== Phospholipase D alpha 2 (PLDALPHA2), Arabidopsis thaliana ==

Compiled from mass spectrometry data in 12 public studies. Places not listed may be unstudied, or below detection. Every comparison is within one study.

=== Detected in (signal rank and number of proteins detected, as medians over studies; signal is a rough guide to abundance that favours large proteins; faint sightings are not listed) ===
- seedling (Arabidopsis thaliana with Actinacidiphila bryophytorum)	rank 820 of 2400 (1 study)
- seedling (Arabidopsis thaliana with Actinacidiphila cocklensis)	rank 830 of 2400 (1 study)
- mature pollen	rank 1600 of 3700 (1 study)
- root	rank 2700 of 6200 (2 studies, 260 to 5100)
- cell suspension culture	rank 2600 of 4800 (1 study)
- seed	rank 2800 of 4600 (2 studies, 850 to 4800)

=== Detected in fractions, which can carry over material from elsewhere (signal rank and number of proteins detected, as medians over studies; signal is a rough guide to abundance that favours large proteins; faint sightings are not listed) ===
- inflorescence, nuclei-enriched extract	rank 350 of 3200 (1 study)
- leaf, soluble fraction	rank 190 of 790 (1 study)
- seed, monosomes	rank 1800 of 6300 (1 study)

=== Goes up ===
- 150 mM NaCl for 2 days vs untreated, in Col-0 [seedlings of Arabidopsis thaliana Col-0]: 2.3× (n=3)
- light-grown vs dark-grown [Arabidopsis thaliana cell suspension cultures]: 2× (n=4)
- nitrogen starvation vs control with nitrogen [Arabidopsis thaliana Col-0 plants]: quantified only in nitrogen starvation (n=4)
- carbon starvation vs control with carbon, in atg7 knockout [Arabidopsis thaliana plants]: 2.1× (n=4)
- nitrogen starvation vs control with nitrogen, in atg7 knockout [Arabidopsis thaliana plants]: 1.7× (n=4)

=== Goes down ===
- nitrogen starvation vs control with nitrogen, in atg5 knockout [Arabidopsis thaliana plants]: 2× (n=4)